ARL14 effector protein (Arl14ep), Mus musculus [Q8BIX3]

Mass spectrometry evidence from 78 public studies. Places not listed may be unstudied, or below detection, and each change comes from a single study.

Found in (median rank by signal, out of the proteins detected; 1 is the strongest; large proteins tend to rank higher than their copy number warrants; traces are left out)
glomerulus — no. 2400 of 6300 (1 study)
retinal progenitor cells — no. 2200 of 4700 (1 study)
MH22a cells — no. 3100 of 6300 (1 study)
T cells — no. 3400 of 6800 (2 studies, 2200 to 4600)
CD4+ T cells — no. 3500 of 7100 (5 studies, 3300 to 4400)
marginal zone B cells — no. 2900 of 4900 (1 study)
splenic marginal zone B cells — no. 2900 of 4900 (1 study)
embryonic stem cells — no. 3000 of 5200 (13 studies, middle half 2600 to 3400)
naive CD8+ T cells — no. 2900 of 4700 (2 studies, 2800 to 3000)
anterior presomitic mesoderm — no. 3700 of 7500 (1 study)
embryo head — no. 3700 of 7400 (1 study)
spinal cord stem cell cultures — no. 3900 of 7700 (1 study)
LLC cells — no. 3300 of 5500 (1 study)
ML-1 cells — no. 3800 of 7000 (1 study)
embryonic fibroblasts — no. 4100 of 8000 (6 studies, 3400 to 5700)
posterior presomitic mesoderm — no. 4000 of 7400 (1 study)
blood progenitor cells — no. 4200 of 8300 (1 study)
IMG microglial cells — no. 4100 of 7700 (2 studies, 4100 to 4200)
microglia — no. 4000 of 7200 (2 studies, 3800 to 4200)
pluripotent stem cells — no. 3900 of 7000 (1 study)
somites — no. 4100 of 7500 (1 study)
spermatocytes — no. 4000 of 7000 (1 study)
testis — no. 4500 of 8900 (2 studies, 4300 to 4800)
spermatogonia — no. 4200 of 7300 (1 study)
activated B cells — no. 4400 of 7800 (2 studies, 3800 to 4900)
B16 cells — no. 3700 of 5600 (1 study)
B cells — no. 4100 of 6800 (2 studies, 3700 to 4500)
E0771 cells — no. 3900 of 6000 (1 study)
spleen B cells — no. 3800 of 5900 (2 studies, 3600 to 4000)
NIH-3T3 cells — no. 3800 of 5700 (1 study)
BV-2 cells — no. 4600 of 8100 (1 study)
bone marrow-derived macrophages — no. 4600 of 7800 (1 study)
kidney — no. 4300 of 6800 (1 study)
spinal cord macrophages — no. 4900 of 8400 (1 study)
NSC-34 cells — no. 4300 of 6300 (1 study)
CGR8 cells — no. 4200 of 6000 (1 study)
B16-F10 cells — no. 4700 of 7400 (1 study)
round spermatids — no. 4600 of 7000 (1 study)
muscle stem cells — no. 4700 of 6900 (1 study)
CD8+ T cells — no. 4800 of 7100 (5 studies, 3400 to 5200)
MIN6 cells — no. 5700 of 8300 (1 study)
hepatoma cells — no. 5900 of 8600 (1 study)

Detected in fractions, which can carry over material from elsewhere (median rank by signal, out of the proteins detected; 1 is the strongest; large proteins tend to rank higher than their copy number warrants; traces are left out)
embryonic stem cells, chromatin — no. 1500 of 7900 (1 study)

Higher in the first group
CD3/CD28 activation for 48 h vs non-stimulated, empty vector — primary CD4+ T cells from mice transduced with an empty vector — 1.6× (n=4)
Ant2 knockout vs wild type — CD8 T cells from spleen of mice — quantified only in Ant2 knockout (n=5)
DSS colitis day 10 vs healthy — decellularized extracellular matrix of colon from mice — 1.7× (n=5)
CYLD-deficient vs wild-type, day 3 of reprogramming — mouse embryonic fibroblasts and early iPSC colonies during reprogramming with Yamanaka factors — 1.8× (n=3)
day 3 vs day 0 of reprogramming, CYLD-deficient — mouse embryonic fibroblasts and early iPSC colonies during reprogramming with Yamanaka factors — 1.6× (n=3)
48 h of epiblast-like cell induction vs untreated — mouse embryonic stem cells (E14TG2a) differentiated towards epiblast-like cells — 1.6× (n=4)
epiblast-like cells (48 h differentiation) vs naive embryonic stem cells, both wild type — epiblast-like cells differentiated for 48 h from mouse J1 embryonic stem cells vs naive mouse J1 embryonic stem cells cultured in 2i/LIF — 1.6× (n=3)

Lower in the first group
LPS + IL-4 stimulation vs naive — primary B cells from mouse lymph nodes, activated in culture — 4× (n=3)
activated vs naive — primary B cells from mouse lymph nodes — 1.8× (n=3)
LPS and IL-4 (24 h) vs naive — CD19+ B cells sorted from lymph nodes of adult C57BL/6 mice — 1.5× (n=3)
anti-CD40 (40 h) vs naive — B cells purified from lymph nodes of adult C57BL/6 mice — 1.9× (n=3)
anti-CD40 + IL-4 (40 h) vs naive — B cells purified from lymph nodes of adult C57BL/6 mice — 2.7× (n=3)
anti-IgM (40 h) vs naive — B cells purified from lymph nodes of adult C57BL/6 mice — 2× (n=3)
anti-IgM + anti-CD40 (40 h) vs naive — B cells purified from lymph nodes of adult C57BL/6 mice — 1.8× (n=3); this study has 2 more such comparisons
48 h vs 0 h — mouse embryonic stem cell-derived gastruloids — quantified only in 0 h (n=3)
valinomycin vs vehicle — mouse NIH-3T3 fibroblasts — 1.5× (n=3)
cold (5 °C) vs thermoneutral (30 °C), 3 weeks — subcutaneous white adipose tissue of male C57BL/6J mice — 1.9× (n=5)

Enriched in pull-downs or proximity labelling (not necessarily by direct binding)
BirA*-LSD1 pull-down vs BirA*-NLS, before retinoic acid — streptavidin pull-downs from mouse embryonic stem cells stably expressing BirA* fusion proteins — 4.2× (n=4)
BirA*-LSD1 pull-down vs BirA*-NLS, retinoic acid for 24 h — streptavidin pull-downs from mouse embryonic stem cells stably expressing BirA* fusion proteins — 5.1× (n=4)
H3K9me3-targeted ProtA-Turbo vs IgG-targeted control, in Suv39h1/2 double knockout cells — streptavidin pull-downs after antibody-targeted ProtA-Turbo biotinylation in mouse embryonic stem cells — quantified only in KO H3K9me3 (n=3)
wild-type Morc3-3xFLAG rescue pull-down vs untagged control pull-down — anti-FLAG pull-downs from crosslinked chromatin of mouse embryonic stem cells — quantified only in Morc3 wt rescue (n=3)
HOXA5 pull-down vs IgG control — chromatin immunoprecipitates from formaldehyde-crosslinked lung of C57BL/6N mice — quantified only in HOXA5 (n=4)

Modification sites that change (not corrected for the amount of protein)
S130 phosphorylation (Q8BIX3): 4OHT induction of cRAF-ErT2 (2 h) vs non-induced, both with DMSO — Erk1-knockout, Erk2-null mouse embryonic stem cells expressing analogue-sensitive Erk2 Q103A and inducible cRAF-ErT2 — 1.9× lower (n=3)
S182 phosphorylation (Q8BIX3): etoposide (0.5 µM, 4 h) vs untreated — mouse embryonic stem cells grown in SILAC medium — 2× higher (n=2)